# NDUFA1 (Complex I-MWFE), Gallus gallus [E1BQ44]

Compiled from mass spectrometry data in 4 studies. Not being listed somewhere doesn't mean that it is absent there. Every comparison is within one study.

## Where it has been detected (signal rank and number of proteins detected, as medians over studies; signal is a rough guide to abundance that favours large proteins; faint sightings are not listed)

  brain [rank 1400 of 6300 (1 study)]
  midbrain [rank 1600 of 5800 (1 study)]
  chondrogenic micromass culture [rank 2100 of 5900 (1 study)]

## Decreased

  chondrogenic micromass cultures from chicken embryonic limb bud chondroprogenitor cells; day 15 vs day 1 of chondrogenic culture: 1.9x (n=3)
  chondrogenic micromass cultures from chicken embryonic limb bud chondroprogenitor cells; day 6 vs day 1 of chondrogenic culture: 4x (n=3)

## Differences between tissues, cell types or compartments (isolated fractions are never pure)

  Gallus gallus embryo cells; migrasomes (trypsin) vs cell body: 1.6x higher (n=2)